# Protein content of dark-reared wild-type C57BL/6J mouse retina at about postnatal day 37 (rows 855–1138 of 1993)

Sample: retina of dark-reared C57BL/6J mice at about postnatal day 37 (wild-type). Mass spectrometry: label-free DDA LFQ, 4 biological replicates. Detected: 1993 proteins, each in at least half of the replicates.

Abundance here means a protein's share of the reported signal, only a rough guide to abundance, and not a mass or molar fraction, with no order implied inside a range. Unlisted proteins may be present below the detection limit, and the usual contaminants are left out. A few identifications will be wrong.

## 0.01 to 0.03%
symbol,name
Abhd14b,Putative protein-lysine deacylase ABHD14B
Acad8,"Isobutyryl-CoA dehydrogenase, mitochondrial"
Acadl,"Long-chain specific acyl-CoA dehydrogenase, mitochondrial"
Acadm,"Medium-chain specific acyl-CoA dehydrogenase, mitochondrial"
Aco1,Cytoplasmic aconitate hydratase
Actn1,Alpha-actinin-1
Actr1b,Beta-centractin
Acyp1,Acylphosphatase-1
Ago2,Protein argonaute-2
Akr7a2,Aflatoxin B1 aldehyde reductase member 2
Aldh2,"Aldehyde dehydrogenase, mitochondrial"
Aldh6a1,"Methylmalonate-semialdehyde/malonate-semialdehyde dehydrogenase [acylating], mitochondrial"
Aldh7a1,Alpha-aminoadipic semialdehyde dehydrogenase
Anxa6,Annexin A6
Apoe,Apolipoprotein E
Arhgdia,Rho GDP-dissociation inhibitor 1
Arl6,ADP-ribosylation factor-like protein 6
Arl6ip5,PRA1 family protein 3
Arpc2,Actin-related protein 2/3 complex subunit 2
Arpc3,Actin-related protein 2/3 complex subunit 3
Asrgl1,Isoaspartyl peptidase/L-asparaginase
Atp1a2,Sodium/potassium-transporting ATPase subunit alpha-2
Atp2b2,Plasma membrane calcium-transporting ATPase 2
Bub3,Mitotic checkpoint protein BUB3
Calu,Calumenin
Caprin1,Caprin-1
Cartpt,Cocaine- and amphetamine-regulated transcript protein
Ccar2,Cell cycle and apoptosis regulator protein 2
Cdc42,Cell division control protein 42 homolog
Cdc42ep4,Cdc42 effector protein 4
Clu,Clusterin
Cnn3,Calponin-3
Cntn1,Contactin-1
Cops2,COP9 signalosome complex subunit 2
Coro2b,Coronin-2B
Cpne6,Copine-6
Cpsf6,Cleavage and polyadenylation specificity factor subunit 6
Cpt1a,"Carnitine O-palmitoyltransferase 1, liver isoform"
Csnk2a1,Casein kinase II subunit alpha
Csrp1,Cysteine and glycine-rich protein 1
Ctnnb1,Catenin beta-1
Cttn,Src substrate cortactin
Cul3,Cullin-3
Cyfip2,Cytoplasmic FMR1-interacting protein 2
Dctn3,Dynactin subunit 3
Ddx19a,ATP-dependent RNA helicase DDX19A
Dgke,Diacylglycerol kinase epsilon
Dnajc11,DnaJ homolog subfamily C member 11
Dnajc6,Auxilin
Dnm3,Dynamin-3
Eci1,"Enoyl-CoA delta isomerase 1, mitochondrial"
Eif2s2,Eukaryotic translation initiation factor 2 subunit 2
Eif3g,Eukaryotic translation initiation factor 3 subunit G
Eif4b,Eukaryotic translation initiation factor 4B
Eif4e,Eukaryotic translation initiation factor 4E
Elmod2,ELMO domain-containing protein 2
Fabp3,"Fatty acid-binding protein, heart"
Fasn,Fatty acid synthase
Fbl,rRNA 2'-O-methyltransferase fibrillarin
Fbxo2,F-box only protein 2
Fdps,Farnesyl pyrophosphate synthase
Fhl1,Four and a half LIM domains protein 1
Fkbp8,Peptidyl-prolyl cis-trans isomerase FKBP8
Gnas,Guanine nucleotide-binding protein G(s) subunit alpha isoforms short
Gnat2,Guanine nucleotide-binding protein G(t) subunit alpha-2
Gnaz,Guanine nucleotide-binding protein G(z) subunit alpha
Gngt2,Guanine nucleotide-binding protein G(I)/G(S)/G(O) subunit gamma-T2
Grpel1,"GrpE protein homolog 1, mitochondrial"
Gsk3b,Glycogen synthase kinase-3 beta
Gsr,"Glutathione reductase, mitochondrial"
Guca1a,Guanylyl cyclase-activating protein 1
H1-0,Histone H1.0
Hadh,"Hydroxyacyl-coenzyme A dehydrogenase, mitochondrial"
Hadha,"Trifunctional enzyme subunit alpha, mitochondrial"
Hadhb,"Trifunctional enzyme subunit beta, mitochondrial"
Hibch,"3-hydroxyisobutyryl-CoA hydrolase, mitochondrial"
Hint2,Adenosine 5'-monophosphoramidase HINT2
Hnrnpul1,Heterogeneous nuclear ribonucleoprotein U-like protein 1
Hpca,Neuron-specific calcium-binding protein hippocalcin
Hpcal1,Hippocalcin-like protein 1
Hyou1,Hypoxia up-regulated protein 1
Ipo5,Importin-5
Ipo7,Importin-7
Itpa,Inosine triphosphate pyrophosphatase
Kcnb1,Potassium voltage-gated channel subfamily B member 1
Khdrbs3,"KH domain-containing, RNA-binding, signal transduction-associated protein 3"
Lman1,Protein ERGIC-53
Map1a,Microtubule-associated protein 1A
Map1lc3b,Microtubule-associated protein 1 light chain 3 beta
Map2k1,Dual specificity mitogen-activated protein kinase kinase 1
Map7,Ensconsin
Mars1,"Methionine--tRNA ligase, cytoplasmic"
Mat2a,S-adenosylmethionine synthase isoform type-2
Me2,"NAD-dependent malic enzyme, mitochondrial"
Mpc2,Mitochondrial pyruvate carrier 2
Mpp4,MAGUK p55 subfamily member 4
Myh9,Myosin-9
Myl12a,"Myosin, light chain 12A, regulatory, non-sarcomeric"
Myo5a,Unconventional myosin-Va
Myo6,Unconventional myosin-VI
Napg,Gamma-soluble NSF attachment protein
Nars1,"Asparagine--tRNA ligase, cytoplasmic"
Ndufa3,NADH dehydrogenase [ubiquinone] 1 alpha subcomplex subunit 3
Ndufb11,"NADH dehydrogenase [ubiquinone] 1 beta subcomplex subunit 11, mitochondrial"
Ndufb9,NADH dehydrogenase [ubiquinone] 1 beta subcomplex subunit 9
Ndufc2,NADH dehydrogenase [ubiquinone] 1 subunit C2
Ndufv2,"NADH dehydrogenase [ubiquinone] flavoprotein 2, mitochondrial"
Necap1,Adaptin ear-binding coat-associated protein 1
Nedd8,Ubiquitin-like protein NEDD8
Nefl,Neurofilament light polypeptide
Nfasc,Neurofascin
Nherf1,Na(+)/H(+) exchange regulatory cofactor NHE-RF1
Nif3l1,NIF3-like protein 1
Nipsnap1,Protein NipSnap homolog 1
Nrcam,Neuronal cell adhesion molecule
Nucb1,Nucleobindin-1
Nutf2,Nuclear transport factor 2
Obp1b,Odorant-binding protein 1b
Ogdhl,"2-oxoglutarate dehydrogenase-like, mitochondrial"
Opa1,"Dynamin-like GTPase OPA1, mitochondrial"
Oxr1,Oxidation resistance protein 1
Pcbd1,Pterin-4-alpha-carbinolamine dehydratase
Pcmt1,Protein-L-isoaspartate(D-aspartate) O-methyltransferase
Pdia6,Protein disulfide-isomerase A6
Pgls,6-phosphogluconolactonase
Pitpnm1,Membrane-associated phosphatidylinositol transfer protein 1
Plxnb2,Plexin-B2
Por,NADPH--cytochrome P450 reductase
Ppm1a,Protein phosphatase 1A
Ppm1b,Protein phosphatase 1B
Ppm1e,Protein phosphatase 1E
Ppp3r1,Calcineurin subunit B type 1
Ppp5c,Serine/threonine-protein phosphatase 5
Prkar1a,cAMP-dependent protein kinase type I-alpha regulatory subunit
Prmt1,Protein arginine N-methyltransferase 1
Prom1,Prominin-1
Prps1,Ribose-phosphate pyrophosphokinase 1
Psmb4,Proteasome subunit beta type-4
Psmc1,26S proteasome regulatory subunit 4
Psmc2,26S proteasome regulatory subunit 7
Psmc3,26S proteasome regulatory subunit 6A
Psmd5,26S proteasome non-ATPase regulatory subunit 5
Psmd6,26S proteasome non-ATPase regulatory subunit 6
Psmd9,26S proteasome non-ATPase regulatory subunit 9
Ptbp1,Polypyrimidine tract-binding protein 1
Rab18,Ras-related protein Rab-18
Rab3c,Ras-related protein Rab-3C
Rad23b,UV excision repair protein RAD23 homolog B
Rbbp7,Histone-binding protein RBBP7
Rbp1,Retinol-binding protein 1
Rcc2,Protein RCC2
Rdx,Radixin
Rhot2,Mitochondrial Rho GTPase 2
RO60,RNA-binding protein Ro60
Rph3a,Rabphilin-3A
Rpl10/Rpl10l,Large ribosomal subunit protein uL16
Rpl18,Large ribosomal subunit protein eL18
Rpl19,Large ribosomal subunit protein eL19
Rpl3,Large ribosomal subunit protein uL3
Rpl7,Large ribosomal subunit protein uL30
Rps5,Small ribosomal subunit protein uS7
Rps6,Small ribosomal subunit protein eS6
Rps7,Small ribosomal subunit protein eS7
Sacm1l,Phosphatidylinositol-3-phosphatase SAC1
Samm50,Sorting and assembly machinery component 50 homolog
Scgn,Secretagogin
Septin8,Septin-8
Sf3a3,Splicing factor 3A subunit 3
Sgta,Small glutamine-rich tetratricopeptide repeat-containing protein alpha
Slc24a1,Sodium/potassium/calcium exchanger 1
Slc6a9,Sodium- and chloride-dependent glycine transporter 1
Smc1a,Structural maintenance of chromosomes protein 1A
Smc3,Structural maintenance of chromosomes protein 3
Snrnp200,U5 small nuclear ribonucleoprotein 200 kDa helicase
Snrpb2,U2 small nuclear ribonucleoprotein B''
Snx2,Sorting nexin-2
Sri,Sorcin
Srprb,Signal recognition particle receptor subunit beta
Srrm2,Serine/arginine repetitive matrix protein 2
Strap,Serine-threonine kinase receptor-associated protein
Syngr3,Synaptogyrin-3
Tecr,Very-long-chain enoyl-CoA reductase
Tfg,TFG protein
Thop1,Thimet oligopeptidase
Tln2,Talin-2
Tmem65,Transmembrane protein 65
Tnpo1,Transportin-1
Tnr,Tenascin-R
Tomm40,Mitochondrial import receptor subunit TOM40 homolog
Tppp3,Tubulin polymerization-promoting protein family member 3
Tra2a,Transformer-2 protein homolog alpha
Tsnax,Translin-associated protein X
Txnl1,Thioredoxin-like protein 1
Ubxn7,UBX domain-containing protein 7
Usp7,Ubiquitin carboxyl-terminal hydrolase 7
Vars1,Valine--tRNA ligase
Vps35,Vacuolar protein sorting-associated protein 35
Wars1,"Tryptophan--tRNA ligase, cytoplasmic"
Yars1,"Tyrosine--tRNA ligase, cytoplasmic"

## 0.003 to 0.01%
gene_name,description
Acad9,"Complex I assembly factor ACAD9, mitochondrial"
Ahsg,Alpha-2-HS-glycoprotein
Alg2,"Alpha-1,3/1,6-mannosyltransferase ALG2"
Alyref/Alyref2,THO complex subunit 4
Ap3b2,AP-3 complex subunit beta-2
Arcn1,Coatomer subunit delta
As3mt,Arsenite methyltransferase
Atp2b4,Plasma membrane calcium-transporting ATPase 4
Atp5if1,"ATPase inhibitor, mitochondrial"
Camk2b,Calcium/calmodulin-dependent protein kinase type II subunit beta
Celf2,CUGBP Elav-like family member 2
Cenpv,Centromere protein V
Cnbp,CCHC-type zinc finger nucleic acid binding protein
Copa,Coatomer subunit alpha
Copg2,Coatomer subunit gamma-2
Cops6,COP9 signalosome complex subunit 6
Crygd,Gamma-crystallin D
Cryz,Quinone oxidoreductase
Ctcf,Transcriptional repressor CTCF
Ctnna1,Catenin alpha-1
Cul5,Cullin-5
Cwc15,Spliceosome-associated protein CWC15 homolog
Cyb5r1,NADH-cytochrome b5 reductase 1
Ddx6,Probable ATP-dependent RNA helicase DDX6
Dlg1,Disks large homolog 1
Dlg4,Disks large homolog 4
Dnajc9,DnaJ homolog subfamily C member 9
Dtd1,D-aminoacyl-tRNA deacylase 1
Eif1/Eif1b,Eukaryotic translation initiation factor 1
Eif3c,Eukaryotic translation initiation factor 3 subunit C
Eif3k,Eukaryotic translation initiation factor 3 subunit K
Fahd2a,"Oxaloacetate tautomerase Fahd2a, mitochondrial"
Fis1,Mitochondrial fission 1 protein
Gap43,Neuromodulin
Gcsh,"Glycine cleavage system H protein, mitochondrial"
Gmps,GMP synthase [glutamine-hydrolyzing]
Gnaq,Guanine nucleotide-binding protein G(q) subunit alpha
Gps1,COP9 signalosome complex subunit 1
Gspt1/Gspt2,Eukaryotic peptide chain release factor GTP-binding subunit ERF3A
Gtf2i,General transcription factor II-I
Htatsf1,17S U2 SnRNP complex component HTATSF1
Ilkap,Integrin-linked kinase-associated serine/threonine phosphatase 2C
Kars1,Lysine--tRNA ligase
Kcnv2,Potassium voltage-gated channel subfamily V member 2
Lancl2,LanC-like protein 2
Luc7l3,Luc7-like protein 3
Mapk3,Mitogen-activated protein kinase 3
Mtarc2,Mitochondrial amidoxime reducing component 2
Mtx2,Metaxin-2
Myg1,MYG1 exonuclease
Nae1,NEDD8-activating enzyme E1 regulatory subunit
Ndufv3,NADH:ubiquinone oxidoreductase core subunit V3
Nectin1,Nectin-1
Nedd4,E3 ubiquitin-protein ligase NEDD4
Nmt1,Glycylpeptide N-tetradecanoyltransferase 1
Nomo1,BOS complex subunit NOMO1
Pals2,Protein PALS2
Pcp4l1,Purkinje cell protein 4-like protein 1
Pithd1,PITH domain-containing protein 1
Plrg1,Pleiotropic regulator 1
Prnp,Major prion protein
Prpf8,Pre-mRNA-processing-splicing factor 8
Prpsap2,Phosphoribosyl pyrophosphate synthase-associated protein 2
Psmc6,26S proteasome regulatory subunit 10B
Psmd3,26S proteasome non-ATPase regulatory subunit 3
Ptgr2,Prostaglandin reductase 2
Puf60,Poly(U)-binding-splicing factor PUF60
Rab5a,Ras-related protein Rab-5A
Ranbp2,E3 SUMO-protein ligase RanBP2
Rnmt,mRNA cap guanine-N(7) methyltransferase
Rnps1,RNA-binding protein with serine-rich domain 1
Rogdi,Protein rogdi homolog
Rpl23,Large ribosomal subunit protein uL14
Rpl32,Large ribosomal subunit protein eL32
Rps10,Small ribosomal subunit protein eS10
Sap18,Histone deacetylase complex subunit SAP18
Sccpdh,Saccharopine dehydrogenase-like oxidoreductase
Sf3b1,Splicing factor 3B subunit 1
Sfxn1,Sideroflexin-1
Sugt1,Protein SGT1 homolog
Tmed7,Transmembrane emp24 domain-containing protein 7
Tomm22,Mitochondrial import receptor subunit TOM22 homolog
Ttyh1,Protein tweety homolog 1
Txnrd1,"Thioredoxin reductase 1, cytoplasmic"
Vps25,Vacuolar protein-sorting-associated protein 25